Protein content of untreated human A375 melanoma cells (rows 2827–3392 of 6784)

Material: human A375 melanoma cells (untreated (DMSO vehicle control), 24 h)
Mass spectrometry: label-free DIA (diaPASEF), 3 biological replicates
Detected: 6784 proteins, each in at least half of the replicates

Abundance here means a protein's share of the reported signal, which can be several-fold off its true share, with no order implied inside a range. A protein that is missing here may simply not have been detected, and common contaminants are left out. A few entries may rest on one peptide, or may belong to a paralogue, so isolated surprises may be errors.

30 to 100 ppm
AAMP (Angio-associated migratory cell protein)
AARSD1 (Alanyl-tRNA editing protein Aarsd1)
ABCB6 (ATP-binding cassette sub-family B member 6)
ABHD14B (Putative protein-lysine deacylase ABHD14B)
ABI1 (Abl interactor 1)
ACAA1 (3-ketoacyl-CoA thiolase, peroxisomal)
ACD (Adrenocortical dysplasia protein homolog)
ACTMAP (Actin maturation protease)
ADAM17 (Disintegrin and metalloproteinase domain-containing protein 17)
ADD3 (Gamma-adducin)
ADISSP (Adipose-secreted signaling protein)
ADNP (Activity-dependent neuroprotector homeobox protein)
AGPAT1 (1-acyl-sn-glycerol-3-phosphate acyltransferase alpha)
AHCYL1 (S-adenosylhomocysteine hydrolase-like protein 1)
AKAP13 (A-kinase anchor protein 13)
AKAP17A (A-kinase anchor protein 17A)
AKAP9 (A-kinase anchor protein 9)
ALDH16A1 (Aldehyde dehydrogenase family 16 member A1)
ALDH1B1 (Aldehyde dehydrogenase X, mitochondrial)
ALDH2 (Aldehyde dehydrogenase, mitochondrial)
ALDH3A2 (Aldehyde dehydrogenase family 3 member A2)
ALDOC (Fructose-bisphosphate aldolase C)
ALG2 (Alpha-1,3/1,6-mannosyltransferase ALG2)
ALG5 (Dolichyl-phosphate beta-glucosyltransferase)
AMOTL1 (Angiomotin-like protein 1)
AP1S2 (AP-1 complex subunit sigma-2)
AP2A2 (AP-2 complex subunit alpha-2)
AP3B1 (AP-3 complex subunit beta-1)
AP3D1 (AP-3 complex subunit delta-1)
ARF6 (ADP-ribosylation factor 6)
ARFIP1 (Arfaptin-1)
ARFIP2 (Arfaptin-2)
ARHGAP1 (Rho GTPase-activating protein 1)
ARHGAP18 (Rho GTPase-activating protein 18)
ARHGAP4 (Rho GTPase-activating protein 4)
ARID1A (AT-rich interactive domain-containing protein 1A)
ARID4B (AT-rich interactive domain-containing protein 4B)
ARPP19 (cAMP-regulated phosphoprotein 19)
ARRB1 (Beta-arrestin-1)
ASL (Argininosuccinate lyase)
ASPH (Aspartyl/asparaginyl beta-hydroxylase)
ASXL2 (Putative Polycomb group protein ASXL2)
ATAD1 (Outer mitochondrial transmembrane helix translocase)
ATAD3B (ATPase family AAA domain-containing protein 3B)
ATG9A (Autophagy-related protein 9A)
ATP2B4 (Plasma membrane calcium-transporting ATPase 4)
ATP6V0D1 (V-type proton ATPase subunit d 1)
ATXN3 (Ataxin-3)
AURKB (Aurora kinase B)
AXL (Tyrosine-protein kinase receptor UFO)
BABAM2 (BRISC and BRCA1-A complex member 2)
BCAR1 (Breast cancer anti-estrogen resistance protein 1)
BCAR3 (Breast cancer anti-estrogen resistance protein 3)
BCL7B (B-cell CLL/lymphoma 7 protein family member B)
BLOC1S3 (Biogenesis of lysosome-related organelles complex 1 subunit 3)
BLVRB (Flavin reductase (NADPH))
BORCS6 (BLOC-1-related complex subunit 6)
BRAT1 (Integrator complex assembly factor BRAT1)
BRCA2 (Breast cancer type 2 susceptibility protein)
BRD8 (Bromodomain-containing protein 8)
BUD31 (Protein BUD31 homolog)
BZW2 (eIF5-mimic protein 1)
C1orf198 (Uncharacterized protein C1orf198)
C2orf49 (Ashwin)
C5orf22 (UPF0489 protein C5orf22)
CARD19 (Caspase recruitment domain-containing protein 19)
CASP2 (Caspase-2)
CAV1 (Caveolin-1)
CCDC134 (Coiled-coil domain-containing protein 134)
CCDC174 (Coiled-coil domain-containing protein 174)
CCDC85C (Coiled-coil domain-containing protein 85C)
CCP110 (Centriolar coiled-coil protein of 110 kDa)
CDC23 (Cell division cycle protein 23 homolog)
CDC42BPB (Serine/threonine-protein kinase MRCK beta)
CDC73 (Parafibromin)
CDIPT (CDP-diacylglycerol--inositol 3-phosphatidyltransferase)
CDK12 (Cyclin-dependent kinase 12)
CEP131 (Centrosomal protein of 131 kDa)
CEP135 (Centrosomal protein of 135 kDa)
CFAP36 (Cilia- and flagella-associated protein 36)
CHURC1 (Protein Churchill)
CIC (Protein capicua homolog)
CIP2A (Protein CIP2A)
CIZ1 (Cip1-interacting zinc finger protein)
CLIP2 (CAP-Gly domain-containing linker protein 2)
CNOT2 (CCR4-NOT transcription complex subunit 2)
CNOT3 (CCR4-NOT transcription complex subunit 3)
COG2 (Conserved oligomeric Golgi complex subunit 2)
COIL (Coilin)
COL4A6 (Collagen alpha-6(IV) chain)
COMMD7 (COMM domain-containing protein 7)
COPS5 (COP9 signalosome complex subunit 5)
COPS7B (COP9 signalosome complex subunit 7b)
COQ8A (Atypical kinase COQ8A, mitochondrial)
COTL1 (Coactosin-like protein)
COX15 (Heme A synthase COX15)
COX19 (Cytochrome c oxidase assembly protein COX19)
CPSF2 (Cleavage and polyadenylation specificity factor subunit 2)
CRELD2 (Protein disulfide isomerase CRELD2)
CRLF3 (Cytokine receptor-like factor 3)
CSNK1D (Casein kinase I isoform delta)
CSNK1G3 (Casein kinase I isoform gamma-3)
CSNK2A2 (Casein kinase II subunit alpha')
CSPG4 (Chondroitin sulfate proteoglycan 4)
CSTF2T (Cleavage stimulation factor subunit 2 tau variant)
CTBP1 (C-terminal-binding protein 1)
CTDSPL2 (CTD small phosphatase-like protein 2)
CTNNBIP1 (Beta-catenin-interacting protein 1)
CTPS2 (CTP synthase 2)
CTR9 (RNA polymerase-associated protein CTR9 homolog)
CTSC (Dipeptidyl peptidase 1)
CUL1 (Cullin-1)
CUL2 (Cullin-2)
CUL4A (Cullin-4A)
CYP51A1 (Lanosterol 14-alpha demethylase)
DCAF13 (DDB1- and CUL4-associated factor 13)
DCAF7 (DDB1- and CUL4-associated factor 7)
DDAH1 (N(G),N(G)-dimethylarginine dimethylaminohydrolase 1)
DDAH2 (Putative hydrolase DDAH2)
DDRGK1 (DDRGK domain-containing protein 1)
DDX20 (Probable ATP-dependent RNA helicase DDX20)
DDX31 (ATP-dependent DNA helicase DDX31)
DERL1 (Derlin-1)
DGLUCY (D-glutamate cyclase, mitochondrial)
DHCR24 (Delta(24)-sterol reductase)
DHPS (Deoxyhypusine synthase)
DHRS7B (Dehydrogenase/reductase SDR family member 7B)
DHX16 (Pre-mRNA-splicing factor ATP-dependent RNA helicase DHX16)
DHX38 (Pre-mRNA-splicing factor ATP-dependent RNA helicase PRP16)
DHX8 (ATP-dependent RNA helicase DHX8)
DLD (Dihydrolipoyl dehydrogenase, mitochondrial)
DNAJB2 (DnaJ homolog subfamily B member 2)
DNAJC18 (DnaJ homolog subfamily C member 18)
DNAJC6 (Auxilin)
DNPH1 (5-hydroxymethyl-dUMP N-hydrolase)
DNTTIP1 (Deoxynucleotidyltransferase terminal-interacting protein 1)
DPP9 (Dipeptidyl peptidase 9)
DTD1 (D-aminoacyl-tRNA deacylase 1)
EARS2 (Nondiscriminating glutamyl-tRNA synthetase EARS2, mitochondrial)
EDEM3 (ER degradation-enhancing alpha-mannosidase-like protein 3)
EHBP1 (EH domain-binding protein 1)
EHMT1 (Histone-lysine N-methyltransferase EHMT1)
EIF4G3 (Eukaryotic translation initiation factor 4 gamma 3)
EML3 (Echinoderm microtubule-associated protein-like 3)
EML4 (Echinoderm microtubule-associated protein-like 4)
ENOPH1 (Enolase-phosphatase E1)
EPB41 (Protein 4.1)
EPHA3 (Ephrin type-A receptor 3)
ERAP1 (Endoplasmic reticulum aminopeptidase 1)
ERCC6L (DNA excision repair protein ERCC-6-like)
ERGIC1 (Endoplasmic reticulum-Golgi intermediate compartment protein 1)
ERLEC1 (Endoplasmic reticulum lectin 1)
FAM107B (Protein FAM107B)
FAM76B (Protein FAM76B)
FAR1 (Fatty acyl-CoA reductase 1)
FASTKD5 (FAST kinase domain-containing protein 5, mitochondrial)
FCF1 (rRNA-processing protein FCF1 homolog)
FECH (Ferrochelatase, mitochondrial)
FKBPL (FK506-binding protein-like)
FLOT1 (Flotillin-1)
FOSB (Protein FosB)
FTL (Ferritin light chain)
FTO (Alpha-ketoglutarate-dependent dioxygenase FTO)
FXN (Frataxin, mitochondrial)
FXR1 (RNA-binding protein FXR1)
GAK (Cyclin-G-associated kinase)
GALE (UDP-glucose 4-epimerase)
GDAP2 (Ganglioside-induced differentiation-associated protein 2)
GEMIN5 (Gem-associated protein 5)
GHITM (Growth hormone-inducible transmembrane protein)
GINS4 (DNA replication complex GINS protein SLD5)
GIT1 (ARF GTPase-activating protein GIT1)
GLCCI1 (Glucocorticoid-induced transcript 1 protein)
GLRX2 (Glutaredoxin-2, mitochondrial)
GMNN (Geminin)
GNAQ (Guanine nucleotide-binding protein G(q) subunit alpha)
GNB4 (Guanine nucleotide-binding protein subunit beta-4)
GOLIM4 (Golgi integral membrane protein 4)
GOLM2 (Protein GOLM2)
GOLPH3L (Golgi phosphoprotein 3-like)
GORASP2 (Golgi reassembly-stacking protein 2)
GOSR1 (Golgi SNAP receptor complex member 1)
GPAT3 (Glycerol-3-phosphate acyltransferase 3)
GPN1 (GPN-loop GTPase 1)
GPX4 (Phospholipid hydroperoxide glutathione peroxidase GPX4)
GPX8 (Probable glutathione peroxidase 8)
GRK2 (Beta-adrenergic receptor kinase 1)
GSDMD (Gasdermin-D)
GSTM1 (Glutathione S-transferase Mu 1)
GSTM3 (Glutathione S-transferase Mu 3)
GTF2B (Transcription initiation factor IIB)
GTF2E1 (General transcription factor IIE subunit 1)
GTF3C1 (General transcription factor 3C polypeptide 1)
GYS1 (Glycogen [starch] synthase, muscle)
HBS1L (HBS1-like protein)
HCCS (Holocytochrome c-type synthase)
HEATR3 (HEAT repeat-containing protein 3)
HEBP2 (Heme-binding protein 2)
HECTD3 (E3 ubiquitin-protein ligase HECTD3)
HELLS (Lymphoid-specific helicase)
HIBADH (3-hydroxyisobutyrate dehydrogenase, mitochondrial)
HIRIP3 (HIRA-interacting protein 3)
HMBOX1 (Homeobox-containing protein 1)
HMGCS1 (Hydroxymethylglutaryl-CoA synthase, cytoplasmic)
HOOK3 (Protein Hook homolog 3)
HOXA5 (Homeobox protein Hox-A5)
HRAS (GTPase HRas)
HSF1 (Heat shock factor protein 1)
HSH2D (Hematopoietic SH2 domain-containing protein)
HSP90AA5P (Putative heat shock protein HSP 90-alpha A5)
IFI35 (Interferon-induced 35 kDa protein)
IFRD2 (Interferon-related developmental regulator 2)
IFT81 (Intraflagellar transport protein 81 homolog)
IGSF8 (Immunoglobulin superfamily member 8)
IKBIP (Inhibitor of nuclear factor kappa-B kinase-interacting protein)
ILKAP (Integrin-linked kinase-associated serine/threonine phosphatase 2C)
IMPACT (Protein IMPACT)
IMPDH1 (Inosine-5'-monophosphate dehydrogenase 1)
INPP5F (Phosphatidylinositide phosphatase SAC2)
INTS11 (Integrator complex subunit 11)
ISCA1 (Iron-sulfur cluster assembly 1 homolog, mitochondrial)
ITGA2 (Integrin alpha-2)
ITGB3 (Integrin beta-3)
ITGB5 (Integrin beta-5)
ITPRID2 (Protein ITPRID2)
KCTD15 (BTB/POZ domain-containing protein KCTD15)
KCTD17 (BTB/POZ domain-containing protein KCTD17)
KCTD5 (BTB/POZ domain-containing protein KCTD5)
KHDC4 (KH homology domain-containing protein 4)
KIAA1217 (Sickle tail protein homolog)
KIF18A (Kinesin-like protein KIF18A)
KIF2C (Kinesin-like protein KIF2C)
KIF3A (Kinesin-like protein KIF3A)
KPNA1 (Importin subunit alpha-5)
KPNA4 (Importin subunit alpha-3)
LAMTOR3 (Ragulator complex protein LAMTOR3)
LANCL2 (LanC-like protein 2)
LARP7 (La-related protein 7)
LATS1 (Serine/threonine-protein kinase LATS1)
LBR (Delta(14)-sterol reductase LBR)
LCLAT1 (Lysocardiolipin acyltransferase 1)
LEMD2 (LEM domain-containing protein 2)
LENG8 (Leukocyte receptor cluster member 8)
LIN28A (Protein lin-28 homolog A)
LLPH (Protein LLP homolog)
LMAN1 (Protein ERGIC-53)
LRCH1 (Leucine-rich repeat and calponin homology domain-containing protein 1)
LRP6 (Low-density lipoprotein receptor-related protein 6)
LRRC57 (Leucine-rich repeat-containing protein 57)
LSG1 (Large subunit GTPase 1 homolog)
LSM12 (Protein LSM12)
MAD1L1 (Mitotic spindle assembly checkpoint protein MAD1)
MAEA (E3 ubiquitin-protein transferase MAEA)
MAFF (Transcription factor MafF)
MAGED2 (Melanoma-associated antigen D2)
MAP1B (Microtubule-associated protein 1B)
MAP2K3 (Dual specificity mitogen-activated protein kinase kinase 3)
MAP3K4 (Mitogen-activated protein kinase kinase kinase 4)
MAPK1 (Mitogen-activated protein kinase 1)
MAPRE3 (Microtubule-associated protein RP/EB family member 3)
MARK2 (Serine/threonine-protein kinase MARK2)
MCCC2 (Methylcrotonoyl-CoA carboxylase beta chain, mitochondrial)
MDN1 (Midasin)
MED12 (Mediator of RNA polymerase II transcription subunit 12)
MED26 (Mediator of RNA polymerase II transcription subunit 26)
MED6 (Mediator of RNA polymerase II transcription subunit 6)
MEF2D (Myocyte-specific enhancer factor 2D)
MEMO1 (Protein MEMO1)
METTL2B (tRNA N(3)-cytidine methyltransferase METTL2B)
MFF (Mitochondrial fission factor)
MGST1 (Microsomal glutathione S-transferase 1)
MINK1 (Misshapen-like kinase 1)
MKRN1 (E3 ubiquitin-protein ligase makorin-1)
MND1 (Meiotic nuclear division protein 1 homolog)
MOCS2 (Molybdopterin synthase sulfur carrier subunit)
MON2 (Protein MON2 homolog)
MOV10 (Helicase MOV-10)
MPP7 (MAGUK p55 subfamily member 7)
MRPL1 (Large ribosomal subunit protein uL1m)
MRPL11 (Large ribosomal subunit protein uL11m)
MRPL23 (Large ribosomal subunit protein uL23m)
MRPL30 (Large ribosomal subunit protein uL30m)
MRPL38 (Large ribosomal subunit protein mL38)
MRPL39 (Large ribosomal subunit protein mL39)
MRPL48 (Large ribosomal subunit protein mL48)
MRPS15 (Small ribosomal subunit protein uS15m)
MRPS18A (Large ribosomal subunit protein mL66)
MRPS27 (Small ribosomal subunit protein mS27)
MSI2 (RNA-binding protein Musashi homolog 2)
MSL2 (E3 ubiquitin-protein ligase MSL2)
MTA1 (Metastasis-associated protein MTA1)
MTX1 (Metaxin-1)
MYADM (Myeloid-associated differentiation marker)
MYO1E (Unconventional myosin-Ie)
MYO1F (Unconventional myosin-If)
MZT1 (Mitotic-spindle organizing protein 1)
NAA25 (N-alpha-acetyltransferase 25, NatB auxiliary subunit)
NABP1 (SOSS complex subunit B2)
NAGK (N-acetyl-D-glucosamine kinase)
NARF (Nuclear prelamin A recognition factor)
NAXE (NAD(P)H-hydrate epimerase)
NBR1 (Next to BRCA1 gene 1 protein)
NCDN (Neurochondrin)
NCKAP1 (Nck-associated protein 1)
NCSTN (Nicastrin)
NDUFA12 (NADH dehydrogenase [ubiquinone] 1 alpha subcomplex subunit 12)
NDUFB1 (NADH dehydrogenase [ubiquinone] 1 beta subcomplex subunit 1)
NDUFB11 (NADH dehydrogenase [ubiquinone] 1 beta subcomplex subunit 11, mitochondrial)
NDUFS5 (NADH dehydrogenase [ubiquinone] iron-sulfur protein 5)
NDUFS7 (NADH dehydrogenase [ubiquinone] iron-sulfur protein 7, mitochondrial)
NEK7 (Serine/threonine-protein kinase Nek7)
NFIB (Nuclear factor 1 B-type)
NFU1 (NFU1 iron-sulfur cluster scaffold homolog, mitochondrial)
NFXL1 (NF-X1-type zinc finger protein NFXL1)
NIPBL (Nipped-B-like protein)
NKTR (NK-tumor recognition protein)
NLE1 (Notchless protein homolog 1)
NNT (NAD(P) transhydrogenase, mitochondrial)
NOA1 (Nitric oxide-associated protein 1)
NOL4L (Nucleolar protein 4-like)
NOL6 (Nucleolar protein 6)
NOMO1 (BOS complex subunit NOMO1)
NOTCH2 (Neurogenic locus notch homolog protein 2)
NPC1 (NPC intracellular cholesterol transporter 1)
NRBP1 (Nuclear receptor-binding protein)
NSL1 (Kinetochore-associated protein NSL1 homolog)
NSMCE4A (Non-structural maintenance of chromosomes element 4 homolog A)
NT5DC1 (5'-nucleotidase domain-containing protein 1)
NUDCD1 (NudC domain-containing protein 1)
NUDT9 (ADP-ribose pyrophosphatase, mitochondrial)
NUMB (Protein numb homolog)
NUMBL (Numb-like protein)
NUP160 (Nuclear pore complex protein Nup160)
NUP188 (Nucleoporin NUP188)
NXT1 (NTF2-related export protein 1)
OBSL1 (Obscurin-like protein 1)
OGFOD1 (Prolyl 3-hydroxylase OGFOD1)
OGT (UDP-N-acetylglucosamine--peptide N-acetylglucosaminyltransferase 110 kDa subunit)
OPA1 (Dynamin-like GTPase OPA1, mitochondrial)
ORC6 (Origin recognition complex subunit 6)
OSER1 (Oxidative stress-responsive serine-rich protein 1)
PAAF1 (Proteasomal ATPase-associated factor 1)
PAK1 (Serine/threonine-protein kinase PAK 1)
PAK4 (Serine/threonine-protein kinase PAK 4)
PALLD (Palladin)
PARD3 (Partitioning defective 3 homolog)
PARVB (Beta-parvin)
PAXX (Protein PAXX)
PC (Pyruvate carboxylase, mitochondrial)
PCOLCE (Procollagen C-endopeptidase enhancer 1)
PCYOX1 (Prenylcysteine oxidase 1)
PDPR (Pyruvate dehydrogenase phosphatase regulatory subunit, mitochondrial)
PDS5A (Sister chromatid cohesion protein PDS5 homolog A)
PEPD (Xaa-Pro dipeptidase)
PGP (Glycerol-3-phosphate phosphatase)
PHC1 (Polyhomeotic-like protein 1)
PHF10 (PHD finger protein 10)
PHLDA2 (Pleckstrin homology-like domain family A member 2)
PI4K2A (Phosphatidylinositol 4-kinase type 2-alpha)
PI4K2B (Phosphatidylinositol 4-kinase type 2-beta)
PICALM (Phosphatidylinositol-binding clathrin assembly protein)
PIK3C2A (Phosphatidylinositol 4-phosphate 3-kinase C2 domain-containing subunit alpha)
PIP4K2C (Phosphatidylinositol 5-phosphate 4-kinase type-2 gamma)
PLCG1 (1-phosphatidylinositol 4,5-bisphosphate phosphodiesterase gamma-1)
PLEKHO2 (Pleckstrin homology domain-containing family O member 2)
PLOD1 (Procollagen-lysine,2-oxoglutarate 5-dioxygenase 1)
PLPP3 (Phospholipid phosphatase 3)
PNPT1 (Polyribonucleotide nucleotidyltransferase 1, mitochondrial)
POLD2 (DNA polymerase delta subunit 2)
POLR1E (DNA-directed RNA polymerase I subunit RPA49)
POLR2B (DNA-directed RNA polymerase II subunit RPB2)
POLR3F (DNA-directed RNA polymerase III subunit RPC6)
POLR3K (DNA-directed RNA polymerase III subunit RPC10)
POM121C (Nuclear envelope pore membrane protein POM 121C)
POU2F1 (POU domain, class 2, transcription factor 1)
POU2F3 (POU domain, class 2, transcription factor 3)
PPA2 (Inorganic pyrophosphatase 2, mitochondrial)
PPAN (Suppressor of SWI4 1 homolog)
PPP1R10 (Serine/threonine-protein phosphatase 1 regulatory subunit 10)
PPT2 (Lysosomal thioesterase PPT2)
PRC1 (Protein regulator of cytokinesis 1)
PREP (Prolyl endopeptidase)
PRKAB2 (5'-AMP-activated protein kinase subunit beta-2)
PRKAR2A (cAMP-dependent protein kinase type II-alpha regulatory subunit)
PRKRIP1 (PRKR-interacting protein 1)
PROSER2 (Proline and serine-rich protein 2)
PRP4K (Serine/threonine-protein kinase PRP4 homolog)
PRPS1 (Ribose-phosphate pyrophosphokinase 1)
PSME2 (Proteasome activator complex subunit 2)
PSMG1 (Proteasome assembly chaperone 1)
PTPN14 (Tyrosine-protein phosphatase non-receptor type 14)
PXK (PX domain-containing protein kinase-like protein)
PYCR3 (Pyrroline-5-carboxylate reductase 3)
QRICH1 (Transcriptional regulator QRICH1)
QTRT1 (Queuine tRNA-ribosyltransferase catalytic subunit 1)
QTRT2 (Queuine tRNA-ribosyltransferase accessory subunit 2)
RAB10 (Ras-related protein Rab-10)
RAB6B (Ras-related protein Rab-6B)
RAB9A (Ras-related protein Rab-9A)
RABGAP1 (Rab GTPase-activating protein 1)
RANGRF (Ran guanine nucleotide release factor)
RB1 (Retinoblastoma-associated protein)
RBM15 (RNA-binding protein 15)
RBM19 (Probable RNA-binding protein 19)
RBMS1 (RNA-binding motif, single-stranded-interacting protein 1)
RCL1 (RNA 3'-terminal phosphate cyclase-like protein)
RCN3 (Reticulocalbin-3)
RELA (Transcription factor p65)
RFK (Riboflavin kinase)
RFXAP (Regulatory factor X-associated protein)
RHOT2 (Mitochondrial Rho GTPase 2)
RIDA (2-iminobutanoate/2-iminopropanoate deaminase)
RIOK1 (Serine/threonine-protein kinase RIO1)
RIOK3 (Serine/threonine-protein kinase RIO3)
RNF187 (E3 ubiquitin-protein ligase RNF187)
RNF214 (RING finger protein 214)
RNGTT (mRNA-capping enzyme)
RPL37A (Large ribosomal subunit protein eL43)
RPL7L1 (Ribosomal protein uL30-like)
RPP30 (Ribonuclease P protein subunit p30)
RRP7A (Ribosomal RNA-processing protein 7 homolog A)
RSL24D1 (Probable ribosome biogenesis protein RLP24)
SACS (Sacsin)
SCAF8 (SR-related and CTD-associated factor 8)
SCARB1 (Scavenger receptor class B member 1)
SCD (Stearoyl-CoA desaturase)
SCML2 (Sex comb on midleg-like protein 2)
SCNM1 (Sodium channel modifier 1)
SDC1 (Syndecan-1)
SDC4 (Syndecan-4)
SDF4 (45 kDa calcium-binding protein)
SECISBP2L (Selenocysteine insertion sequence-binding protein 2-like)
SERF2 (Small EDRK-rich factor 2)
SERGEF (Secretion-regulating guanine nucleotide exchange factor)
SERINC3 (Serine incorporator 3)
SERPINA3 (Alpha-1-antichymotrypsin)
SERPINB1 (Leukocyte elastase inhibitor)
SH2D4A (SH2 domain-containing protein 4A)
SH3BP5L (SH3 domain-binding protein 5-like)
SHC1 (SHC-transforming protein 1)
SHMT1 (Serine hydroxymethyltransferase, cytosolic)
SHTN1 (Shootin-1)
SLC12A2 (Solute carrier family 12 member 2)
SLC27A4 (Long-chain fatty acid transport protein 4)
SLC30A1 (Proton-coupled zinc antiporter SLC30A1)
SLC38A1 (Sodium-coupled neutral amino acid symporter 1)
SLC39A10 (Zinc transporter ZIP10)
SLC4A2 (Anion exchange protein 2)
SLC7A6OS (Probable RNA polymerase II nuclear localization protein SLC7A6OS)
SLK (STE20-like serine/threonine-protein kinase)
SMAP1 (Stromal membrane-associated protein 1)
SMAP2 (Stromal membrane-associated protein 2)
SMARCC1 (SWI/SNF complex subunit SMARCC1)
SMARCD2 (SWI/SNF-related matrix-associated actin-dependent regulator of chromatin subfamily D member 2)
SMG6 (Telomerase-binding protein EST1A)
SMYD5 (Protein-lysine N-trimethyltransferase SMYD5)
SNCA (Alpha-synuclein)
SNRNP48 (U11/U12 small nuclear ribonucleoprotein 48 kDa protein)
SNX15 (Sorting nexin-15)
SNX17 (Sorting nexin-17)
SNX27 (Sorting nexin-27)
SNX4 (Sorting nexin-4)
SORBS3 (Vinexin)
SPAG5 (Sperm-associated antigen 5)
SPART (Spartin)
SPATS2L (SPATS2-like protein)
SPECC1 (Cytospin-B)
SPG21 (Maspardin)
SPNS1 (Protein spinster homolog 1)
SPOUT1 (28S rRNA (uridine-N(3))-methyltransferase)
SPPL2A (Signal peptide peptidase-like 2A)
SPRY2 (Protein sprouty homolog 2)
SRCAP (Helicase SRCAP)
SREK1 (Splicing regulatory glutamine/lysine-rich protein 1)
SRP72 (Signal recognition particle subunit SRP72)
SRPK1 (SRSF protein kinase 1)
SRPK2 (SRSF protein kinase 2)
STAG2 (Cohesin subunit SA-2)
STAM2 (Signal transducing adapter molecule 2)
STARD9 (StAR-related lipid transfer protein 9)
STAT3 (Signal transducer and activator of transcription 3)
STK4 (Serine/threonine-protein kinase 4)
STRBP (Spermatid perinuclear RNA-binding protein)
STX3 (Syntaxin-3)
STX6 (Syntaxin-6)
STXBP1 (Syntaxin-binding protein 1)
SYMPK (Symplekin)
SYNPO (Synaptopodin)
SYNRG (Synergin gamma)
TAB1 (TGF-beta-activated kinase 1 and MAP3K7-binding protein 1)
TACC1 (Transforming acidic coiled-coil-containing protein 1)
TAF10 (Transcription initiation factor TFIID subunit 10)
TAOK2 (Serine/threonine-protein kinase TAO2)
TARBP2 (RISC-loading complex subunit TARBP2)
TARS2 (Threonine--tRNA ligase, mitochondrial)
TBC1D13 (TBC1 domain family member 13)
TBC1D9B (TBC1 domain family member 9B)
TBCD (Tubulin-specific chaperone D)
TBRG4 (FAST kinase domain-containing protein 4)
TCF12 (Transcription factor 12)
TECR (Very-long-chain enoyl-CoA reductase)
TFDP1 (Transcription factor Dp-1)
TFE3 (Transcription factor E3)
THOC3 (THO complex subunit 3)
THTPA (Thiamine-triphosphatase)
THUMPD3 (tRNA (guanine(6)-N(2))-methyltransferase THUMP3)
TJP1 (Tight junction protein 1)
TK1 (Thymidine kinase, cytosolic)
TKFC (Triokinase/FMN cyclase)
TM9SF3 (Transmembrane 9 superfamily member 3)
TM9SF4 (Transmembrane 9 superfamily member 4)
TMCO1 (Calcium load-activated calcium channel)
TMED1 (Transmembrane emp24 domain-containing protein 1)
TMEM123 (Porimin)
TMEM70 (Transmembrane protein 70, mitochondrial)
TNRC6B (Trinucleotide repeat-containing gene 6B protein)
TOP2B (DNA topoisomerase 2-beta)
TPBG (Trophoblast glycoprotein)
TPRN (Taperin)
TRAPPC1 (Trafficking protein particle complex subunit 1)
TRIAP1 (TP53-regulated inhibitor of apoptosis 1)
TRIM23 (E3 ubiquitin-protein ligase TRIM23)
TRIM37 (E3 ubiquitin-protein ligase TRIM37)
TRNT1 (CCA tRNA nucleotidyltransferase 1, mitochondrial)
TSC22D2 (TSC22 domain family protein 2)
TTC27 (Tetratricopeptide repeat protein 27)
TXNRD1 (Thioredoxin reductase 1, cytoplasmic)
UACA (Uveal autoantigen with coiled-coil domains and ankyrin repeats)
UBA3 (NEDD8-activating enzyme E1 catalytic subunit)
UBE2B (Ubiquitin-conjugating enzyme E2 B)
UBE3A (Ubiquitin-protein ligase E3A)
UBLCP1 (Ubiquitin-like domain-containing CTD phosphatase 1)
UGP2 (UTP--glucose-1-phosphate uridylyltransferase)
UNG (Uracil-DNA glycosylase)
UPP1 (Uridine phosphorylase 1)
UROD (Uroporphyrinogen decarboxylase)
USP8 (Ubiquitin carboxyl-terminal hydrolase 8)
UTP25 (U3 small nucleolar RNA-associated protein 25 homolog)
UTRN (Utrophin)
VGF (Neurosecretory protein VGF)
VIRMA (Protein virilizer homolog)
VPS13D (Intermembrane lipid transfer protein VPS13D)
VPS28 (Vacuolar protein sorting-associated protein 28 homolog)
VPS37C (Vacuolar protein sorting-associated protein 37C)
VPS45 (Vacuolar protein sorting-associated protein 45)
WAC (WW domain-containing adapter protein with coiled-coil)
WASH6P (WAS protein family homolog 6)
WDR26 (WD repeat-containing protein 26)
WDR46 (WD repeat-containing protein 46)
WDR5 (WD repeat-containing protein 5)
WDR55 (WD repeat-containing protein 55)
WDR77 (Methylosome protein WDR77)
XAB2 (Pre-mRNA-splicing factor SYF1)
XPO7 (Exportin-7)
YIF1A (Protein YIF1A)
YJU2 (Splicing factor YJU2)
YTHDC1 (YTH domain-containing protein 1)
YY2 (Transcription factor YY2)
ZC2HC1A (Zinc finger C2HC domain-containing protein 1A)
ZC3H15 (Zinc finger CCCH domain-containing protein 15)
ZKSCAN8 (Zinc finger protein with KRAB and SCAN domains 8)
ZNF195 (Zinc finger protein 195)
ZNF428 (Zinc finger protein 428)
ZNF609 (Zinc finger protein 609)
ZNF638 (Zinc finger protein 638)
ZNHIT2 (Zinc finger HIT domain-containing protein 2)